== Krt1, Keratin, type II cytoskeletal 1, Mus musculus ==

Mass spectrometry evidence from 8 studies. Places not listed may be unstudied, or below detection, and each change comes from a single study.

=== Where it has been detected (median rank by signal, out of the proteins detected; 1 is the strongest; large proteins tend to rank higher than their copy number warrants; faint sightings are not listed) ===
- back skin	rank 1 of 3600 (1 study)
- forepaw	rank 2 of 3500 (1 study)
- skin	rank 18 of 2600 (4 studies, 3 to 39)
- saliva	rank 51 of 2700 (1 study)
- ear dermis	rank 63 of 2000 (1 study)

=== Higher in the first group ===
- zileuton vs vehicle gel, both with imiquimod — back skin of adult mice — 1.6-fold (n=6)
- cligosiban vs vehicle gel, both with imiquimod — back skin of adult mice — 1.6-fold (n=6)